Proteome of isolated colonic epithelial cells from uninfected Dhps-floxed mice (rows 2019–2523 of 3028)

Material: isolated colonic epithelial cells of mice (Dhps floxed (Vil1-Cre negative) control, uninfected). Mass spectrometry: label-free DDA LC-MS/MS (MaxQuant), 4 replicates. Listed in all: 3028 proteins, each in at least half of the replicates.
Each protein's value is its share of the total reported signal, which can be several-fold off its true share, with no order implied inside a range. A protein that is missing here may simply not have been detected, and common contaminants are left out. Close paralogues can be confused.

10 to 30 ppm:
Aacs (Acetoacetyl-CoA synthetase); Abcc1 (Multidrug resistance-associated protein 1); Abcg2 (Broad substrate specificity ATP-binding cassette transporter ABCG2); Abr (Active breakpoint cluster region-related protein); Acaca (Acetyl-CoA carboxylase 1); Acad10 (Acyl-CoA dehydrogenase family member 10); Acat2 (Acetyl-CoA acetyltransferase, cytosolic); Acbd5 (Acyl-CoA-binding domain-containing protein 5); Actr1b (Beta-centractin); Add3 (Gamma-adducin); Afg1l (AFG1-like ATPase); Aldh16a1 (Aldehyde dehydrogenase family 16 member A1); Alg2 (Alpha-1,3/1,6-mannosyltransferase ALG2); Anp32e (Acidic leucine-rich nuclear phosphoprotein 32 family member E); Apeh (Acylamino-acid-releasing enzyme); Appl2 (DCC-interacting protein 13-beta); Aqp1 (Aquaporin-1).
Arglu1 (Arginine and glutamate-rich protein 1); Armc1 (Armadillo repeat-containing protein 1); Atp6ap2 (Renin receptor); Baz1b (Tyrosine-protein kinase BAZ1B); Bckdha (2-oxoisovalerate dehydrogenase subunit alpha, mitochondrial); Bckdhb (2-oxoisovalerate dehydrogenase subunit beta, mitochondrial); Bud31 (Protein BUD31 homolog); Camk1d (Calcium/calmodulin-dependent protein kinase type 1D); Casd1 (N-acetylneuraminate (7)9-O-acetyltransferase); Cd81 (CD81 antigen); Cds1 (Phosphatidate cytidylyltransferase 1); Cela1 (Chymotrypsin-like elastase family member 1); Celf1 (CUGBP Elav-like family member 1); Cherp (Calcium homeostasis endoplasmic reticulum protein); Chst4 (Carbohydrate sulfotransferase 4); Clca3a1 (Calcium-activated chloride channel regulator 3A-1); Clpb (Mitochondrial disaggregase).
Clps (Colipase); Cluh (Clustered mitochondria protein homolog); Cnot1 (CCR4-NOT transcription complex subunit 1); Coa6 (Cytochrome c oxidase assembly factor 6 homolog); Cobll1 (Cordon-bleu protein-like 1); Cops3 (COP9 signalosome complex subunit 3); Cox15 (Heme A synthase COX15); Creld2 (Protein disulfide isomerase Creld2); Cstf1 (Cleavage stimulation factor subunit 1); Ctcf (Transcriptional repressor CTCF); Ctnnbl1 (Beta-catenin-like protein 1); Ctsh (Pro-cathepsin H); Cul1 (Cullin-1); Cyp2d10 (Cytochrome P450 2D10); Ddi2 (Protein DDI1 homolog 2); Dek (Protein DEK); Dguok (Deoxyguanosine kinase, mitochondrial).
Dhodh (Dihydroorotate dehydrogenase (quinone), mitochondrial); Dpp7 (Dipeptidyl peptidase 2); Drg2 (Developmentally-regulated GTP-binding protein 2); Dync1li2 (Cytoplasmic dynein 1 light intermediate chain 2); Echdc1 (Ethylmalonyl-CoA decarboxylase); Egfr (Epidermal growth factor receptor); Eif3g (Eukaryotic translation initiation factor 3 subunit G); Eif3k (Eukaryotic translation initiation factor 3 subunit K); Eif4b (Eukaryotic translation initiation factor 4B); Eif5b (Eukaryotic translation initiation factor 5B); Elf3 (ETS-related transcription factor Elf-3); Entpd6 (Ectonucleoside triphosphate diphosphohydrolase 6); Epb41l4b (Band 4.1-like protein 4B); Ern2 (Serine/threonine-protein kinase/endoribonuclease IRE2); Exog (Nuclease EXOG, mitochondrial); Fam83e (Protein FAM83E); Fam98b (Protein FAM98B).
Farp1 (FERM, ARHGEF and pleckstrin domain-containing protein 1); Farsa (Phenylalanine--tRNA ligase alpha subunit); Fkbp3 (Peptidyl-prolyl cis-trans isomerase FKBP3); Fndc3a (Fibronectin type-III domain-containing protein 3A); Fundc2 (FUN14 domain-containing protein 2); G6pc3 (Glucose-6-phosphatase 3); Gadd45gip1 (Large ribosomal subunit protein mL64); Gatad2a (Transcriptional repressor p66 alpha); Get3 (ATPase GET3); Gipc2 (PDZ domain-containing protein GIPC2); Gla (Alpha-galactosidase A); Gltp (Glycolipid transfer protein); Gna14 (Guanine nucleotide-binding protein subunit alpha-14); Gnpnat1 (Glucosamine 6-phosphate N-acetyltransferase); Golt1b (Vesicle transport protein GOT1B); Gpr107 (Protein GPR107); Gpr108 (Protein GPR108).
H2-Ab1 (H-2 class II histocompatibility antigen, A beta chain); Hars2 (Histidine--tRNA ligase, mitochondrial); Hpgd (15-hydroxyprostaglandin dehydrogenase [NAD(+)]); Hscb (Iron-sulfur cluster co-chaperone protein HscB); Hsdl1 (Inactive hydroxysteroid dehydrogenase-like protein 1); Iba57 (Iron-sulfur cluster assembly factor IBA57, mitochondrial); Kctd12 (BTB/POZ domain-containing protein KCTD12); Kdm1a (Lysine-specific histone demethylase 1A); L1cam (Neural cell adhesion molecule L1); Lims1 (LIM and senescent cell antigen-like-containing domain protein 1); Lnpep (Leucyl-cystinyl aminopeptidase); Lpo (Lactoperoxidase); Lrrc47 (Leucine-rich repeat-containing protein 47); Lsm6 (U6 snRNA-associated Sm-like protein LSm6); Lypla2 (Acyl-protein thioesterase 2); Man1a2 (Mannosyl-oligosaccharide 1,2-alpha-mannosidase IB); Marchf5 (E3 ubiquitin-protein ligase MARCHF5).
Mark2 (Serine/threonine-protein kinase MARK2); Mbnl3 (Muscleblind-like protein 3); Mcm2 (DNA replication licensing factor MCM2); Mdp1 (Magnesium-dependent phosphatase 1); Mki67 (Proliferation marker protein Ki-67); Mlph (Melanophilin); Mrpl18 (Large ribosomal subunit protein uL18m); Mrpl34 (Large ribosomal subunit protein bL34m); Mrpl48 (Large ribosomal subunit protein mL48); Mrpl55 (Large ribosomal subunit protein mL55); Mrps10 (Small ribosomal subunit protein uS10m); Mrps25 (Small ribosomal subunit protein mS25); Mrrf (Ribosome-recycling factor, mitochondrial); Myadm (Myeloid-associated differentiation marker); Nat10 (RNA cytidine acetyltransferase); Ndufaf4 (NADH dehydrogenase [ubiquinone] 1 alpha subcomplex assembly factor 4); Nhlrc3 (NHL repeat-containing protein 3).
Nipbl (Nipped-B-like protein); Npepps (Puromycin-sensitive aminopeptidase); Nsfl1c (NSFL1 cofactor p47); Oxa1l (Mitochondrial inner membrane protein OXA1L); Pals2 (Protein PALS2); Pcyt1a/Pcyt1b (Choline-phosphate cytidylyltransferase A); Pdlim3 (PDZ and LIM domain protein 3); Pglyrp1 (Peptidoglycan recognition protein 1); Pigu (GPI-anchor transamidase component PIGU); Pitpnb (Phosphatidylinositol transfer protein beta isoform); Pld1 (Phospholipase D1); Plpbp (Pyridoxal phosphate homeostasis protein); Pm20d1 (N-fatty-acyl-amino acid synthase/hydrolase PM20D1); Pnlip (Pancreatic triacylglycerol lipase); Pofut1 (GDP-fucose protein O-fucosyltransferase 1); Poldip3 (Polymerase delta-interacting protein 3); Polr2c (DNA-directed RNA polymerase II subunit RPB3).
Ppp2r5a (Serine/threonine-protein phosphatase 2A 56 kDa regulatory subunit alpha isoform); Ppp6c (Serine/threonine-protein phosphatase 6 catalytic subunit); Prkab1 (5'-AMP-activated protein kinase subunit beta-1); Prrc1 (Protein PRRC1); Psmb10 (Proteasome subunit beta type-10); Pspc1 (Paraspeckle component 1); Ptgfrn (Prostaglandin F2 receptor negative regulator); Ptms (Parathymosin); Q91WE4 (UPF0729 protein C18orf32 homolog); Rab4b (Ras-related protein Rab-4B); Rad23b (UV excision repair protein RAD23 homolog B); Rdh14 (Retinol dehydrogenase 14); Rdh16/Rdh7 (Retinol dehydrogenase 16); Rprd1b (Regulation of nuclear pre-mRNA domain-containing protein 1B); Rps29 (Small ribosomal subunit protein uS14); Rusf1 (RUS family member 1); Scfd2 (Sec1 family domain-containing protein 2).
Scyl2 (SCY1-like protein 2); Sdr39u1 (Epimerase family protein SDR39U1); Sec23ip (SEC23-interacting protein); Sel1l3 (Protein sel-1 homolog 3); Selenom (Selenoprotein M); Selenot (Thioredoxin reductase-like selenoprotein T); Septin5 (Septin-5); Serpinh1 (Serpin H1); Sf1 (Splicing factor 1); Sh3glb1 (Endophilin-B1); Skp1 (S-phase kinase-associated protein 1); Slc1a4 (Neutral amino acid transporter A); Slc39a11 (Zinc transporter ZIP11); Slc39a4 (Zinc transporter ZIP4); Slc66a3 (Solute carrier family 66 member 3); Sltm (SAFB-like transcription modulator); Smarcc1 (SWI/SNF complex subunit SMARCC1).
Snx1 (Sorting nexin-1); Spink1 (Serine protease inhibitor Kazal-type 1); Spta1 (Spectrin alpha chain, erythrocytic 1); Stmn2 (Stathmin-2); Strap (Serine-threonine kinase receptor-associated protein); Stub1 (E3 ubiquitin-protein ligase CHIP); Sub1 (Activated RNA polymerase II transcriptional coactivator p15); Sun2 (SUN domain-containing protein 2); Supt5h (Transcription elongation factor SPT5); Surf1 (Surfeit locus protein 1); Syk (Tyrosine-protein kinase SYK); Syvn1 (E3 ubiquitin-protein ligase synoviolin); Tbc1d20 (TBC1 domain family member 20); Tbl1x/Tbl1xr1 (F-box-like/WD repeat-containing protein TBL1X); Tjp3 (Tight junction protein ZO-3); Tmprss4 (Transmembrane protease serine 4); Tomm6 (Mitochondrial import receptor subunit TOM6 homolog).
Tpm1 (Tropomyosin alpha-1 chain); Ttll12 (Tubulin--tyrosine ligase-like protein 12); Tuba1c (Tubulin alpha-1C chain); Tubb6 (Tubulin beta-6 chain); Uba5 (Ubiquitin-like modifier-activating enzyme 5); Ubap2l (Ubiquitin-associated protein 2-like); Umps (Uridine 5'-monophosphate synthase); Ybx3 (Y-box-binding protein 3); Yif1a (Protein YIF1A); Znf326 (DBIRD complex subunit ZNF326).

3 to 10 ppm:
Aaas (Aladin); Abcb10 (ATP-binding cassette sub-family B member 10, mitochondrial); Abhd12 (Lysophosphatidylserine lipase ABHD12); Ablim1 (Actin-binding LIM protein 1); Acot11 (Acyl-coenzyme A thioesterase 11); Adsl (Adenylosuccinate lyase); Ak4 (Adenylate kinase 4, mitochondrial); Akap8 (A-kinase anchor protein 8).
Akr1b8 (Aldose reductase-related protein 2); Akt1 (RAC-alpha serine/threonine-protein kinase); Alg9 (Alpha-1,2-mannosyltransferase ALG9); Amy2a5/Amy1 (Pancreatic alpha-amylase 2a5); Anxa13 (Annexin A13); Ap1g2 (AP-1 complex subunit gamma-like 2); Apoe (Apolipoprotein E); Appl1 (DCC-interacting protein 13-alpha).
Aprt (Adenine phosphoribosyltransferase); Aqr (RNA helicase aquarius); Arfgap1 (ADP-ribosylation factor GTPase-activating protein 1); Arfgap2 (ADP-ribosylation factor GTPase-activating protein 2); Arpc5l (Actin-related protein 2/3 complex subunit 5-like protein); Arpin (Arpin); Atg7 (Ubiquitin-like modifier-activating enzyme ATG7); Atp2c1 (Calcium-transporting ATPase type 2C member 1).
Atp5pf (ATP synthase peripheral stalk subunit F6, mitochondrial); Atpaf2 (ATP synthase mitochondrial F1 complex assembly factor 2); Atrx (Transcriptional regulator ATRX); Bcs1l (Mitochondrial chaperone BCS1); Bet1l (BET1-like protein); Bnip1 (Vesicle transport protein SEC20); Bop1 (Ribosome biogenesis protein BOP1); Bri3bp (BRI3-binding protein).
Brix1 (Ribosome biogenesis protein BRX1 homolog); Bzw2 (eIF5-mimic protein 1); C3 (Complement C3); Ca12 (Carbonic anhydrase 12); Capn13 (Calpain-13); Cbx1 (Chromobox protein homolog 1); Ccl6 (C-C motif chemokine 6); Cdk5rap2 (CDK5 regulatory subunit-associated protein 2).
Cdx2 (Homeobox protein CDX-2); Chordc1 (Cysteine and histidine-rich domain-containing protein 1); Clic5 (Chloride intracellular channel protein 5); Cog5 (Conserved oligomeric Golgi complex subunit 5); Colgalt1 (Procollagen galactosyltransferase 1); Cops5 (COP9 signalosome complex subunit 5); Coq8b (Atypical kinase COQ8B, mitochondrial); Coro7 (Coronin-7).
Cox16 (Cytochrome c oxidase assembly protein COX16 homolog, mitochondrial); Cox7a2l (Cytochrome c oxidase subunit 7A2-like, mitochondrial); Cpsf1 (Cleavage and polyadenylation specificity factor subunit 1); Cpsf3 (Cleavage and polyadenylation specificity factor subunit 3); Creg1 (Protein CREG1); Crot (Peroxisomal carnitine O-octanoyltransferase); Cryzl2 (Quinone oxidoreductase-like protein 2); Csde1 (Cold shock domain-containing protein E1).
Csnk1d/Csnk1e (Casein kinase I isoform delta); Ctbp2 (C-terminal-binding protein 2); Ctr9 (RNA polymerase-associated protein CTR9 homolog); Ctsl (Procathepsin L); Cyb5r1 (NADH-cytochrome b5 reductase 1); Cygb (Cytoglobin); Dars2 (Aspartate--tRNA ligase, mitochondrial); Dctn4 (Dynactin subunit 4).
Ddx19a (ATP-dependent RNA helicase DDX19A); Ddx42 (ATP-dependent RNA helicase DDX42); Ddx46 (Probable ATP-dependent RNA helicase DDX46); Dennd4c (DENN domain-containing protein 4C); Dera (Deoxyribose-phosphate aldolase); Dhcr24 (Delta(24)-sterol reductase); Dnajb6/Dnajb3/Dnajb2 (DnaJ homolog subfamily B member 6); Dnmt1 (DNA (cytosine-5)-methyltransferase 1).
Dolpp1 (Dolichyldiphosphatase 1); Dpm3 (Dolichol-phosphate mannosyltransferase subunit 3); Dtymk (Thymidylate kinase); Dusp3 (Dual specificity protein phosphatase 3); Dynlrb1 (Dynein light chain roadblock-type 1); Ears2 (Nondiscriminating glutamyl-tRNA synthetase EARS2, mitochondrial); Efl1 (Elongation factor-like GTPase 1); Elmo3 (Engulfment and cell motility protein 3).
Elovl1 (Very long chain fatty acid elongase 1); Emc4 (ER membrane protein complex subunit 4); Epb41 (Protein 4.1); Erlec1 (Endoplasmic reticulum lectin 1); Exoc2 (Exocyst complex component 2); Exoc4 (Exocyst complex component 4); Fa2h (Fatty acid 2-hydroxylase); Fahd2a (Oxaloacetate tautomerase Fahd2a, mitochondrial).
Fam177a1 (Protein FAM177A1); Fars2 (Phenylalanine--tRNA ligase, mitochondrial); Fip1l1 (Pre-mRNA 3'-end-processing factor FIP1); Fkbp15 (FK506-binding protein 15); Fkbp5 (Peptidyl-prolyl cis-trans isomerase FKBP5); Flad1 (FAD synthase); Flot1 (Flotillin-1); Focad (Focadhesin).
FRRS1 (Ferric-chelate reductase 1); Fubp1 (Far upstream element-binding protein 1); Fxr1 (RNA-binding protein FXR1); Gaa (Lysosomal alpha-glucosidase); Galns (N-acetylgalactosamine-6-sulfatase); Gimap4 (GTPase IMAP family member 4); Gm2a (Ganglioside GM2 activator); Gmfb (Glia maturation factor beta).
Gns (N-acetylglucosamine-6-sulfatase); Gopc (Golgi-associated PDZ and coiled-coil motif-containing protein); Gps1 (COP9 signalosome complex subunit 1); Gramd2b (GRAM domain-containing protein 2B); Grhpr (Glyoxylate reductase/hydroxypyruvate reductase); Gsta4 (Glutathione S-transferase A4); Gstt2 (Glutathione S-transferase theta-2); Gstz1 (Maleylacetoacetate isomerase).
Gvin1 (Interferon-induced very large GTPase 1); Gxylt1 (Glucoside xylosyltransferase 1); Hacd2 (Very-long-chain (3R)-3-hydroxyacyl-CoA dehydratase 2); Hccs (Holocytochrome c-type synthase); Hdac2 (Histone deacetylase 2); Hmgcs1 (Hydroxymethylglutaryl-CoA synthase, cytoplasmic); Hook1 (Protein Hook homolog 1); Hspbp1 (Hsp70-binding protein 1).
Hsph1 (Heat shock protein 105 kDa); Huwe1 (E3 ubiquitin-protein ligase HUWE1); Ifi27l2b (Interferon alpha-inducible protein 27-like protein 2B); Ifit1 (Antiviral innate immune response effector IFIT1); Ik (Protein Red); Ints1 (Integrator complex subunit 1); Isoc2b (Isochorismatase domain-containing protein 2B); Itpk1 (Inositol-tetrakisphosphate 1-kinase).
Jtb (Protein JTB); Kdelr3 (ER lumen protein-retaining receptor 3); Kif13a (Kinesin-like protein KIF13A); Klc4/Klc2 (Kinesin light chain 4); Lin7a/Lin7c (Protein lin-7 homolog A); Lmf1 (Lipase maturation factor 1); Lmf2 (Lipase maturation factor 2); Luc7l2/Luc7l (Putative RNA-binding protein Luc7-like 2).
Luc7l3 (Luc7-like protein 3); Lum (Lumican); Ly75 (Lymphocyte antigen 75); Lyar (Cell growth-regulating nucleolar protein); Maco1 (Macoilin); Maip1 (m-AAA protease-interacting protein 1, mitochondrial); Man1b1 (Endoplasmic reticulum mannosyl-oligosaccharide 1,2-alpha-mannosidase); Manba (Beta-mannosidase).
Map7 (Ensconsin); Mapk13 (Mitogen-activated protein kinase 13); Mars2 (Methionine--tRNA ligase, mitochondrial); Mbd2 (Methyl-CpG-binding domain protein 2); Mboat7 (Membrane-bound acylglycerophosphatidylinositol O-acyltransferase MBOAT7); Mcm3 (DNA replication licensing factor MCM3); Mcm4 (DNA replication licensing factor MCM4); Mcm6 (DNA replication licensing factor MCM6).
Mcm7 (DNA replication licensing factor MCM7); Mep1b (Meprin A subunit beta); Mgat5 (Alpha-1,6-mannosylglycoprotein 6-beta-N-acetylglucosaminyltransferase A); Mindy1 (Ubiquitin carboxyl-terminal hydrolase MINDY-1); Mipep (Mitochondrial intermediate peptidase); Mmaa (Methylmalonic aciduria type A homolog, mitochondrial); Mmgt1 (ER membrane protein complex subunit 5); Mob1a/Mob1b (MOB kinase activator 1A).
Mob4 (MOB-like protein phocein); Mri1 (Methylthioribose-1-phosphate isomerase); Mrpl51 (Large ribosomal subunit protein mL51); Mrps24 (Small ribosomal subunit protein uS3m); mt-Nd2 (NADH-ubiquinone oxidoreductase chain 2); Mta3 (Metastasis-associated protein MTA3); Mtfr1l (Mitochondrial fission regulator 1-like); Myef2 (Myelin expression factor 2).
Myo5a (Unconventional myosin-Va); Naa15 (N-alpha-acetyltransferase 15, NatA auxiliary subunit); Nadk2 (NAD kinase 2, mitochondrial); Naip1 (Baculoviral IAP repeat-containing protein 1a); Nampt (Nicotinamide phosphoribosyltransferase); Nap1l1 (Nucleosome assembly protein 1-like 1); Nap1l4 (Nucleosome assembly protein 1-like 4); Napg (Gamma-soluble NSF attachment protein).
Ncoa5 (Nuclear receptor coactivator 5); Ndufaf3 (NADH dehydrogenase [ubiquinone] 1 alpha subcomplex assembly factor 3); Necap2 (Adaptin ear-binding coat-associated protein 2); Nectin2 (Nectin-2); Nedd8 (Ubiquitin-like protein NEDD8); Nip7 (60S ribosome subunit biogenesis protein NIP7 homolog); Nlrp6 (NACHT, LRR and PYD domains-containing protein 6); Nop2 (28S rRNA (cytosine-C(5))-methyltransferase).
Nt5c3a (Cytosolic 5'-nucleotidase 3A); Nudt16 (U8 snoRNA-decapping enzyme); Nup107 (Nuclear pore complex protein Nup107); Nup35 (Nucleoporin NUP35); Nup37 (Nucleoporin Nup37); Nup54 (Nuclear pore complex protein Nup54); Nxf1 (Nuclear RNA export factor 1); Ocln (Occludin).
Ogt (UDP-N-acetylglucosamine--peptide N-acetylglucosaminyltransferase 110 kDa subunit); Ormdl2 (ORM1-like protein 2); Ostf1 (Osteoclast-stimulating factor 1); Oxnad1 (Oxidoreductase NAD-binding domain-containing protein 1); P06330 (Ig heavy chain V region AC38 205.12); Paics (Bifunctional phosphoribosylaminoimidazole carboxylase/phosphoribosylaminoimidazole succinocarboxamide synthetase); Parl (Presenilin-associated rhomboid-like protein, mitochondrial); Parp1 (Poly [ADP-ribose] polymerase 1).
Pdcd11 (Protein RRP5 homolog); Pdk2 ([Pyruvate dehydrogenase (acetyl-transferring)] kinase isozyme 2, mitochondrial); Pdlim5 (PDZ and LIM domain protein 5); Pecr (Peroxisomal trans-2-enoyl-CoA reductase); Pex11b (Peroxisomal membrane protein 11B); Pgp (Glycerol-3-phosphate phosphatase); Plaa (Phospholipase A-2-activating protein); Pls3 (Plastin-3).
Polr2a (DNA-directed RNA polymerase II subunit RPB1); Polr2l (DNA-directed RNA polymerases I, II, and III subunit RPABC5); Ppp2r5c (Serine/threonine-protein phosphatase 2A 56 kDa regulatory subunit gamma isoform); Ppp6r3 (Serine/threonine-protein phosphatase 6 regulatory subunit 3); Praf2 (PRA1 family protein 2); Prep (Prolyl endopeptidase); Prg2 (Bone marrow proteoglycan); Prkaa1 (5'-AMP-activated protein kinase catalytic subunit alpha-1).
Prkaa2 (5'-AMP-activated protein kinase catalytic subunit alpha-2); Prmt1 (Protein arginine N-methyltransferase 1); Prodh (Proline dehydrogenase 1, mitochondrial); Prom1 (Prominin-1); Psip1 (PC4 and SFRS1-interacting protein); Psmb4 (Proteasome subunit beta type-4); Ptgr1 (Prostaglandin reductase 1); Ptpn1 (Tyrosine-protein phosphatase non-receptor type 1).
Qsox1 (Sulfhydryl oxidase 1); Rbm42 (RNA-binding protein 42); Rcc2 (Protein RCC2); Rcor3/Rcor1 (REST corepressor 3); Rdh10 (Retinol dehydrogenase 10); Retreg3 (Reticulophagy regulator 3); Ripk3 (Receptor-interacting serine/threonine-protein kinase 3); Rnpep (Aminopeptidase B).
Rock2 (Rho-associated protein kinase 2); Rpa1 (Replication protein A 70 kDa DNA-binding subunit); Rras (Ras-related protein R-Ras); Sars2 (Serine--tRNA ligase, mitochondrial); Scaf4/Scaf8 (SR-related and CTD-associated factor 4); Scamp3 (Secretory carrier-associated membrane protein 3); Sccpdh (Saccharopine dehydrogenase-like oxidoreductase); Sco2 (Protein SCO2 homolog, mitochondrial).
Sdcbp (Syntenin-1); Serpina3k (Serine protease inhibitor A3K); Setd3 (Actin-histidine N-methyltransferase); Sft2d2 (Vesicle transport protein SFT2B); Sfxn2 (Sideroflexin-2); Sirt2 (NAD-dependent protein deacetylase sirtuin-2); Slc25a15 (Mitochondrial ornithine transporter 1); Slc25a42 (Mitochondrial coenzyme A transporter SLC25A42).
Slc35d1 (Nucleotide sugar transporter SLC35D1); Slc35e1 (Solute carrier family 35 member E1); Slc4a2 (Anion exchange protein 2); Slc5a8 (Sodium-coupled monocarboxylate transporter 1); Slc7a1 (High affinity cationic amino acid transporter 1); Smap1 (Stromal membrane-associated protein 1); Smarcb1 (SWI/SNF-related matrix-associated actin-dependent regulator of chromatin subfamily B member 1); Smpd4 (Sphingomyelin phosphodiesterase 4).
Smtn (Smoothelin); Sorl1 (Sortilin-related receptor); Spryd7 (SPRY domain-containing protein 7); Sqle (Squalene monooxygenase); Stag2 (Cohesin subunit SA-2); Stk39 (STE20/SPS1-related proline-alanine-rich protein kinase); Stom (Stomatin); Stx18 (Syntaxin-18).
Stxbp3 (Syntaxin-binding protein 3); Sult2b1 (Sulfotransferase 2B1); Supt6h (Transcription elongation factor SPT6); Surf6 (Surfeit locus protein 6); Sycn (Syncollin); Tamm41 (Phosphatidate cytidylyltransferase, mitochondrial); Tapbpl (Tapasin-related protein); Tax1bp3 (Tax1-binding protein 3).
Tbc1d15 (TBC1 domain family member 15); Tbl3 (Transducin beta-like protein 3); Tgm2 (Protein-glutamine gamma-glutamyltransferase 2); Tial1 (Nucleolysin TIAR); Timm17a (Mitochondrial import inner membrane translocase subunit Tim17-A); Timm8a1/Timm8a2 (Mitochondrial import inner membrane translocase subunit Tim8 A); Tlr3 (Toll-like receptor 3); Tmcc3 (Transmembrane and coiled-coil domain protein 3).
Tmem120a (Transmembrane protein 120A); Tmem205 (Transmembrane protein 205); Tollip (Toll-interacting protein); Trim25 (E3 ubiquitin/ISG15 ligase TRIM25); Trip12 (E3 ubiquitin-protein ligase TRIP12); Tsg101 (Tumor susceptibility gene 101 protein); Txndc17 (Thioredoxin domain-containing protein 17); Ublcp1 (Ubiquitin-like domain-containing CTD phosphatase 1).
Ubr4 (E3 ubiquitin-protein ligase UBR4); Ufsp2 (Ufm1-specific protease 2); Ugt2b17 (UDP-glucuronosyltransferase 2B17); Uhrf1 (E3 ubiquitin-protein ligase UHRF1); Usp10 (Ubiquitin carboxyl-terminal hydrolase 10); Usp4 (Ubiquitin carboxyl-terminal hydrolase 4); Uxs1 (UDP-glucuronic acid decarboxylase 1); Vps53 (Vacuolar protein sorting-associated protein 53 homolog).
Wdr18 (WD repeat-containing protein 18); Wdr26 (WD repeat-containing protein 26); Wdr43 (WD repeat-containing protein 43); Wdr5 (WD repeat-containing protein 5); Wdr82 (WD repeat-containing protein 82); Xpo5 (Exportin-5); Xpo7 (Exportin-7); Yars2 (Tyrosine--tRNA ligase, mitochondrial).
Ythdf3 (YTH domain-containing family protein 3); Yy1/Yy2 (Transcriptional repressor protein YY1); Zcchc8 (Zinc finger CCHC domain-containing protein 8); Zw10 (Centromere/kinetochore protein zw10 homolog).